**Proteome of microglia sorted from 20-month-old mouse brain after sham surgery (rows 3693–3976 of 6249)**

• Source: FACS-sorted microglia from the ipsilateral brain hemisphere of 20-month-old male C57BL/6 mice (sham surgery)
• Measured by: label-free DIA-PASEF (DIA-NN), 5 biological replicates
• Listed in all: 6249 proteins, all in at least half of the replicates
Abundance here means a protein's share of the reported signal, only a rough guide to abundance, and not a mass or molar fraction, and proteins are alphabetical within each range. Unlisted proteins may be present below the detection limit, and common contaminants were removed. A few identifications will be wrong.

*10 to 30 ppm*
Gene name	Accession	Name
Aamp	J3QN89	Angio-associated migratory cell protein
Abcb7	Q61102	Iron-sulfur clusters transporter ABCB7, mitochondrial
Abhd11	Q8K4F5	sn-1-specific diacylglycerol lipase ABHD11
Abhd6	Q8R2Y0	Monoacylglycerol lipase ABHD6
Abraxas1	Q8BPZ8	BRCA1-A complex subunit Abraxas 1
Adam17	Q9Z0F8	Disintegrin and metalloproteinase domain-containing protein 17
Adpgk	Q8VDL4	ADP-dependent glucokinase
Agfg1	Q8K2K6	Arf-GAP domain and FG repeat-containing protein 1
Agl	F8VPN4	Glycogen debranching enzyme
Aldh1l2	Q8K009	Mitochondrial 10-formyltetrahydrofolate dehydrogenase
Aldh3b1	Q80VQ0	Aldehyde dehydrogenase family 3 member B1
Alg13	Q9D8C3	UDP-N-acetylglucosamine transferase subunit ALG13
Anapc4	Q91W96	Anaphase-promoting complex subunit 4
Anks1a	P59672	Ankyrin repeat and SAM domain-containing protein 1A
Aplf	Q9D842	Aprataxin and PNK-like factor
Araf	P04627	Serine/threonine-protein kinase A-Raf
Arhgap5	P97393	Rho GTPase-activating protein 5
Arhgef40	Q3UPH7	Rho guanine nucleotide exchange factor 40
Armc1	Q9D7A8	Armadillo repeat-containing protein 1
Armc8	Q9DBR3	Armadillo repeat-containing protein 8
Atf7	Q8R0S1	Cyclic AMP-dependent transcription factor ATF-7
Atg4b	Q8BGE6	Cysteine protease ATG4B
Atg7	Q9D906	Ubiquitin-like modifier-activating enzyme ATG7
Atpaf1	Q811I0	ATP synthase mitochondrial F1 complex assembly factor 1
B4galnt1	Q09200	Beta-1,4 N-acetylgalactosaminyltransferase 1
Bicral	Q8CHH5	BRD4-interacting chromatin-remodeling complex-associated protein-like
Bloc1s3	Q5U5M8	Biogenesis of lysosome-related organelles complex 1 subunit 3
Brd7	O88665	Bromodomain-containing protein 7
Brms1l	Q3U1T3	Breast cancer metastasis-suppressor 1-like protein
Bst2	Q8R2Q8	Bone marrow stromal antigen 2
Btbd17	Q9DB72	BTB/POZ domain-containing protein 17
Bud23	Q9CY21	18S rRNA (guanine-N(7))-methyltransferase
C9orf72	Q6DFW0	Guanine nucleotide exchange factor C9orf72 homolog
Cactin	Q9CS00	Splicing factor Cactin
Camk2g	Q923T9	Calcium/calmodulin-dependent protein kinase type II subunit gamma
Camp	P51437	Cathelicidin antimicrobial peptide
Card19	Q9D1I2	Caspase recruitment domain-containing protein 19
Ccdc50	Q810U5	Coiled-coil domain-containing protein 50
Ccz1	Q8C1Y8	Vacuolar fusion protein CCZ1 homolog
Cd300a	Q6SJQ0	CMRF35-like molecule 8
Cdk6	Q64261	Cyclin-dependent kinase 6
Cebpg	P53568	CCAAT/enhancer-binding protein gamma
Cebpzos	Q8BTE5	Protein CEBPZOS
Cep68	Q8C0D9	Centrosomal protein of 68 kDa
Cetn3	O35648	Centrin-3
Chordc1	Q9D1P4	Cysteine and histidine-rich domain-containing protein 1
Ciao1	Q99KN2	Probable cytosolic iron-sulfur protein assembly protein CIAO1
Clasrp	Q8CFC7	CLK4-associating serine/arginine rich protein
Clstn1	Q9EPL2	Calsyntenin-1
Cnot4	Q8BT14	CCR4-NOT transcription complex subunit 4
Coq3	Q8BMS4	Ubiquinone biosynthesis O-methyltransferase, mitochondrial
Crybg3	A0A338P6N4	Beta-gamma crystallin domain containing 3
Csnk1e	Q9JMK2	Casein kinase I isoform epsilon
Ctr9	Q62018	RNA polymerase-associated protein CTR9 homolog
Cul2	Q9D4H8	Cullin-2
Cxxc1	Q9CWW7	CXXC-type zinc finger protein 1
Cyria	Q8BHZ0	CYFIP-related Rac1 interactor A
Dars2	Q8BIP0	Aspartate--tRNA ligase, mitochondrial
Dck	P43346	Deoxycytidine kinase
Dctpp1	Q9QY93	dCTP pyrophosphatase 1
Ddx59	Q9DBN9	Probable ATP-dependent RNA helicase DDX59
Dhfr	P00375	Dihydrofolate reductase
Dhx16	G3X8X0	Pre-mRNA-splicing factor ATP-dependent RNA helicase DHX16
Dlg1	Q811D0	Disks large homolog 1
Dnajb12	Q9QYI4	DnaJ homolog subfamily B member 12
Dnajb14	Q149L6	DnaJ homolog subfamily B member 14
Eif1ad	Q3THJ3	Probable RNA-binding protein EIF1AD
Eif4ebp2	P70445	Eukaryotic translation initiation factor 4E-binding protein 2
Endog	O08600	Endonuclease G, mitochondrial
Enpp5	Q9EQG7	Ectonucleotide pyrophosphatase/phosphodiesterase family member 5
Esyt2	Q3TZZ7	Extended synaptotagmin-2
Exoc1	Q8R3S6	Exocyst complex component 1
Exoc2	Q9D4H1	Exocyst complex component 2
Exoc5	Q3TPX4	Exocyst complex component 5
Fam107b	Q3TGF2	Protein FAM107B
Fam120c	Q8C3F2	Constitutive coactivator of PPAR-gamma-like protein 2
Fam136a	Q9CR98	Protein FAM136A
Fbxl20	Q9CZV8	F-box/LRR-repeat protein 20
Fes	P16879	Tyrosine-protein kinase Fes/Fps
Flot2	Q60634	Flotillin-2
Foxj3	Q8BUR3	Forkhead box protein J3
Foxk2	Q3UCQ1	Forkhead box protein K2
Foxo3	Q9WVH4	Forkhead box protein O3
Fra10ac1	Q8BP78	Protein FRA10AC1 homolog
Fyttd1	Q91Z49	UAP56-interacting factor
Gab1	Q9QYY0	GRB2-associated-binding protein 1
Gabpb1	Q00420	GA-binding protein subunit beta-1
Gadd45gip1	Q9CR59	Large ribosomal subunit protein mL64
Gga3	Q8BMI3	ADP-ribosylation factor-binding protein GGA3
Golga7	Q91W53	Golgin subfamily A member 7
Golph3l	Q8R088	Golgi phosphoprotein 3-like
Gorasp1	Q91X51	Golgi reassembly-stacking protein 1
Gpr84	Q8CIM5	G-protein coupled receptor 84
Gps2	Q921N8	G protein pathway suppressor 2
Grn	P28798	Progranulin
Gsta4	P24472	Glutathione S-transferase A4
Gtf3c2	Q8BL74	General transcription factor 3C polypeptide 2
Gtpbp4	Q99ME9	GTP-binding protein 4
Guk1	Q64520	Guanylate kinase
Hacd2	Q9D3B1	Very-long-chain (3R)-3-hydroxyacyl-CoA dehydratase 2
Hba	P01942	Hemoglobin subunit alpha
Hddc2	Q3SXD3	5'-deoxynucleotidase HDDC2
Hepacam	Q640R3	Hepatic and glial cell adhesion molecule
Hhex	P43120	Hematopoietically-expressed homeobox protein Hhex
Iba57	Q8CAK1	Iron-sulfur cluster assembly factor IBA57, mitochondrial
Il18	P70380	Interleukin-18
Ino80c	Q8BHA0	INO80 complex subunit C
Iqgap1	Q9JKF1	Ras GTPase-activating-like protein IQGAP1
Isoc2b	Q9DCC7	Isochorismatase domain-containing protein 2B
Itch	Q8C863	E3 ubiquitin-protein ligase Itchy
Itgax	Q9QXH4	Integrin alpha-X
Itprid2	Q922B9	Protein ITPRID2
Kdm5a	Q3UXZ9	Lysine-specific demethylase 5A
Kiaa0319l	Q8K135	Dyslexia-associated protein KIAA0319-like protein
Kmt2d	Q6PDK2	Histone-lysine N-methyltransferase 2D
Lcmt1	A0A0U1RNF2	Leucine carboxyl methyltransferase 1
Lgals8	Q9JL15	Galectin-8
Lgalsl	Q8VED9	Galectin-related protein
Lig3	P97386	DNA ligase 3
Lmf1	Q3U3R4	Lipase maturation factor 1
Lpin1	Q91ZP3	Phosphatidate phosphatase LPIN1
Lrrc25	Q8K1T1	Leucine-rich repeat-containing protein 25
Lyplal1	Q3UFF7	Lysophospholipase-like protein 1
Maea	Q4VC33	E3 ubiquitin-protein transferase MAEA
Map3k5	O35099	Mitogen-activated protein kinase kinase kinase 5
Map4k4	P97820	Mitogen-activated protein kinase kinase kinase kinase 4
Mapt	P10637	Microtubule-associated protein tau
Matk	P41242	Megakaryocyte-associated tyrosine-protein kinase
Mblac2	Q8BL86	Acyl-coenzyme A thioesterase MBLAC2
Mdn1	A2ANY6	Midasin
Med1	Q925J9	Mediator of RNA polymerase II transcription subunit 1
Med8	Q9D7W5	Mediator of RNA polymerase II transcription subunit 8
Mef2d	Q63943	Myocyte-specific enhancer factor 2D
Mgat2	Q921V5	Alpha-1,6-mannosyl-glycoprotein 2-beta-N-acetylglucosaminyltransferase
Mgll	O35678	Monoglyceride lipase
Mindy1	Q76LS9	Ubiquitin carboxyl-terminal hydrolase MINDY-1
Mindy3	Q9CV28	Ubiquitin carboxyl-terminal hydrolase MINDY-3
Mlx	O08609	Max-like protein X
Mob3a	Q8BSU7	MOB kinase activator 3A
Mon2	Q80TL7	Protein MON2 homolog
Mpc2	Q9D023	Mitochondrial pyruvate carrier 2
Mrpl24	Q9CQ06	Large ribosomal subunit protein uL24m
Mrpl53	Q9D1H8	Large ribosomal subunit protein mL53
Mrps15	Q9DC71	Small ribosomal subunit protein uS15m
Mrps16	Q9CPX7	Small ribosomal subunit protein bS16m
Mrps7	Q80X85	Small ribosomal subunit protein uS7m
Msh2	P43247	DNA mismatch repair protein Msh2
Msh6	P54276	DNA mismatch repair protein Msh6
Msl1	Q6PDM1	Male-specific lethal 1 homolog
Mta3	Q924K8	Metastasis-associated protein MTA3
Mtcp1	Q60945	Protein p13 MTCP-1
Mtif2	Q91YJ5	Translation initiation factor IF-2, mitochondrial
Mtx1	P47802	Metaxin-1
Myl9	Q9CQ19	Myosin regulatory light polypeptide 9
Nab2	Q61127	NGFI-A-binding protein 2
Ncan	P55066	Neurocan core protein
Ndrg1	Q62433	Protein NDRG1
Ndufb2	Q9CPU2	NADH dehydrogenase [ubiquinone] 1 beta subcomplex subunit 2, mitochondrial
Necap1	Q9CR95	Adaptin ear-binding coat-associated protein 1
Neu1	O35657	Sialidase-1
Nme7	Q9QXL8	Nucleoside diphosphate kinase homolog 7
Nosip	Q9D6T0	Nitric oxide synthase-interacting protein
Nrm	Q8VC65	Nurim
Nsun6	Q7TS68	tRNA (cytosine(72)-C(5))-methyltransferase NSUN6
Ntmt1	Q8R2U4	N-terminal Xaa-Pro-Lys N-methyltransferase 1
Nufip2	Q5F2E7	FMR1-interacting protein NUFIP2
Nup42	Q8CIC2	Nucleoporin NUP42
Ogfod1	Q3U0K8	Prolyl 3-hydroxylase OGFOD1
Ogfrl1	Q8VE52	Opioid growth factor receptor-like protein 1
Oplah	Q8K010	5-oxoprolinase
Or5b24	Q8VEV8	Olfactory receptor
Palm	Q9Z0P4	Paralemmin-1
Parp12	Q8BZ20	Protein mono-ADP-ribosyltransferase PARP12
Paxbp1	P58501	PAX3- and PAX7-binding protein 1
Pes1	Q9EQ61	Pescadillo homolog
Pgam5	Q8BX10	Serine/threonine-protein phosphatase PGAM5, mitochondrial
Phf1	Q9Z1B8	PHD finger protein 1
Phf2	Q9WTU0	Lysine-specific demethylase PHF2
Phykpl	Q8R1K4	5-phosphohydroxy-L-lysine phospho-lyase
Pigt	Q8BXQ2	GPI-anchor transamidase component PIGT
Pitpnm1	O35954	Membrane-associated phosphatidylinositol transfer protein 1
Plcb1	Q9Z1B3	1-phosphatidylinositol 4,5-bisphosphate phosphodiesterase beta-1
Plcl1	Q3USB7	Inactive phospholipase C-like protein 1
Plxdc2	Q9DC11	Plexin domain-containing protein 2
Ppcs	Q8VDG5	Phosphopantothenate--cysteine ligase
Prkrip1	Q9CWV6	PRKR-interacting protein 1
Prodh	Q9WU79	Proline dehydrogenase 1, mitochondrial
Psph	Q99LS3	Phosphoserine phosphatase
Pum3	Q8BKS9	Pumilio homolog 3
Pym1	Q8CHP5	Partner of Y14 and mago
Q91WE4	Q91WE4	UPF0729 protein C18orf32 homolog
Q9D7E4	Q9D7E4	UPF0449 protein C19orf25 homolog
Rab29	Q91YQ1	Ras-related protein Rab-7L1
Rab3d	P35276	Ras-related protein Rab-3D
Rab3gap1	Q80UJ7	Rab3 GTPase-activating protein catalytic subunit
Rab43	Q8CG50	Ras-related protein Rab-43
Rap2b	P61226	Ras-related protein Rap-2b
Rbks	Q8R1Q9	Ribokinase
Rbm33	Q9CXK9	RNA-binding protein 33
Rbsn	Q80Y56	Rabenosyn-5
Rcbtb2	Q99LJ7	RCC1 and BTB domain-containing protein 2
Rere	Q80TZ9	Arginine-glutamic acid dipeptide repeats protein
Resf1	Q5DTW7	Retroelement silencing factor 1
Rfc4	Q99J62	Replication factor C subunit 4
RO60	O08848	RNA-binding protein Ro60
Rpia	P47968	Ribose-5-phosphate isomerase
Rpl36	P47964	Large ribosomal subunit protein eL36
Rreb1	Q3UH06	Ras-responsive element-binding protein 1
Rrp1	P56183	Ribosomal RNA processing protein 1 homolog A
Rrp1b	Q91YK2	Ribosomal RNA processing protein 1 homolog B
Rtf2	Q99K95	Replication termination factor 2
S100a10	P08207	Protein S100-A10
S100a14	Q9D2Q8	Protein S100-A14
Scfd2	Q8BTY8	Sec1 family domain-containing protein 2
Sde2	Q8K1J5	Splicing regulator SDE2
Sdhc	Q9CZB0	Succinate dehydrogenase cytochrome b560 subunit, mitochondrial
Selenoo	Q9DBC0	Protein adenylyltransferase SelO, mitochondrial
Septin9	Q80UG5	Septin-9
Serinc1	Q9QZI8	Serine incorporator 1
Setd2	E9Q5F9	Histone-lysine N-methyltransferase SETD2
Slc27a4	Q91VE0	Long-chain fatty acid transport protein 4
Slc38a10	Q5I012	Solute carrier family 38 member 10
Slx9	P58468	Ribosome biogenesis protein SLX9 homolog
Smad2	Q62432	Mothers against decapentaplegic homolog 2
Smg1	Q8BKX6	Serine/threonine-protein kinase SMG1
Sms	P97355	Spermine synthase
Sp3	O70494	Transcription factor Sp3
Spen	Q62504	Msx2-interacting protein
Spty2d1	Q68FG3	Protein SPT2 homolog
Strip1	Q8C079	Striatin-interacting protein 1
Stub1	Q9WUD1	E3 ubiquitin-protein ligase CHIP
Sumf1	Q8R0F3	Formylglycine-generating enzyme
Sun1	Q9D666	SUN domain-containing protein 1
Tada1	Q99LM9	Transcriptional adapter 1
Taf5	Q8C092	Transcription initiation factor TFIID subunit 5
Taf6	Q62311	Transcription initiation factor TFIID subunit 6
Tal1	P22091	T-cell acute lymphocytic leukemia protein 1 homolog
Tbl2	Q9R099	Transducin beta-like protein 2
Tcf12	Q61286	Transcription factor 12
Tes	P47226	Testin
Tlr13	Q6R5N8	Toll-like receptor 13
Tmem104	Q3TB48	Transmembrane protein 104
Tmem214	Q8BM55	Transmembrane protein 214
Tnr	Q8BYI9	Tenascin-R
Tomm5	B1AXP6	Mitochondrial import receptor subunit TOM5 homolog
Tpmt	O55060	Thiopurine S-methyltransferase
Tpst2	O88856	Protein-tyrosine sulfotransferase 2
Trappc11	B2RXC1	Trafficking protein particle complex subunit 11
Trim24	Q64127	Transcription intermediary factor 1-alpha
Trim36	Q80WG7	E3 ubiquitin-protein ligase Trim36
Trim56	Q80VI1	E3 ubiquitin-protein ligase TRIM56
Trpv2	Q9WTR1	Transient receptor potential cation channel subfamily V member 2
Tsr2	Q8C8T8	Pre-rRNA-processing protein TSR2 homolog
Tssc4	Q9JHE7	U5 small nuclear ribonucleoprotein TSSC4
Ttn	A2ASS6	Titin
Ttyh1	Q9D3A9	Protein tweety homolog 1
Ube2q1	Q7TSS2	Ubiquitin-conjugating enzyme E2 Q1
Use1	Q9CQ56	Vesicle transport protein USE1
Usp48	Q3V0C5	Ubiquitin carboxyl-terminal hydrolase 48
Vcan	Q62059	Versican core protein
Vps37c	Q8R105	Vacuolar protein sorting-associated protein 37C
Vrk2	Q8BN21	Serine/threonine-protein kinase VRK2
Wbp4	Q61048	WW domain-binding protein 4
Wdr36	Q3TA68	WD repeat domain 36
Wdr45b	Q9CR39	WD repeat domain phosphoinositide-interacting protein 3
Wdr47	Q8CGF6	WD repeat-containing protein 47
Wdr74	Q8VCG3	WD repeat-containing protein 74
Wdr89	Q9D0R9	WD repeat-containing protein 89
Wdr91	Q7TMQ7	WD repeat-containing protein 91
Xdh	Q00519	Xanthine dehydrogenase/oxidase
Xiap	Q60989	E3 ubiquitin-protein ligase XIAP
Xpot	Q9CRT8	Exportin-T
Xrcc4	Q924T3	DNA repair protein XRCC4
Yipf3	Q3UDR8	Protein YIPF3
Ythdf1	P59326	YTH domain-containing family protein 1
Zfx	P17012	Zinc finger X-chromosomal protein
Zgpat	Q8VDM1	Zinc finger CCCH-type with G patch domain-containing protein
Zhx1	P70121	Zinc fingers and homeoboxes protein 1
Zhx2	Q8C0C0	Zinc fingers and homeoboxes protein 2
Zmym2	Q9CU65	Zinc finger MYM-type protein 2
Zmynd11	Q8R5C8	Zinc finger MYND domain-containing protein 11
Znf263	Q8CF60	Zinc finger protein 263
Znf687	Q9D2D7	Zinc finger protein 687
Zzz3	Q6KAQ7	ZZ-type zinc finger-containing protein 3